# BT_3942 Thioesterase superfamily protein, Bacteroides thetaiotaomicron [Q8A0S9]

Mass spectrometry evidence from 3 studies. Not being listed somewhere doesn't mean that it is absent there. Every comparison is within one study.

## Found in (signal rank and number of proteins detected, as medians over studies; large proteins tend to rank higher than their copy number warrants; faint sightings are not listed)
  cultured cells (Bacteroides thetaiotaomicron with Agathobacter rectalis) [#880 of 2000 (1 study)]
  cultured cells [#940 of 2000 (3 studies, 670 to 1100)]

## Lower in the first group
  Bacteroides thetaiotaomicron VPI-5482 cultures in minimal medium | egg-white protein vs glucose as sole carbon source | 2.4x (n=3)
  Bacteroides thetaiotaomicron VPI-5482 cultures in minimal medium | soy protein vs glucose as sole carbon source | 2.7x (n=3)